== pps-1 Bifunctional 3'-phosphoadenosine 5'-phosphosulfate synthase pps-1, Caenorhabditis elegans ==

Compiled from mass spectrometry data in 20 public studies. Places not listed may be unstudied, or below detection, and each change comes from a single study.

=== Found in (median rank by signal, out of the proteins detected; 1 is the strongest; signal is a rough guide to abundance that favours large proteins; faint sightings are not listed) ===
• larva	rank 1500 of 3300 (1 study)
• whole animal	rank 2000 of 5000 (3 studies, 1900 to 2200)
• intestine	rank 1300 of 2100 (1 study)
• L4 larva	rank 2400 of 6000 (1 study)
• young adult	rank 2300 of 5200 (2 studies, 1600 to 3100)
• whole organism	rank 2300 of 4800 (4 studies, 2000 to 2600)
• whole body	rank 2400 of 5200 (6 studies, 2000 to 3900)
• gravid adult	rank 2100 of 3400 (1 study)

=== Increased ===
• UV-B (60 mJ/cm2, 6 h) vs mock treatment, in whole L1 larvae of Caenorhabditis elegans (wild type N2): 1.6x (n=5)

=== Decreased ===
• day 6 vs day 0, wild type, in insoluble protein aggregates from Caenorhabditis elegans: 1.7x (n=3)
• adult day 12 vs adult day 2, both control RNAi, in whole adult Caenorhabditis elegans worms fed E. coli HT115: 1.9x (n=5)

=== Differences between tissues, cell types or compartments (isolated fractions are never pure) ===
• gonad vs intestine, tissue pooled from five worms, in Caenorhabditis elegans: 2.7x lower (n=4)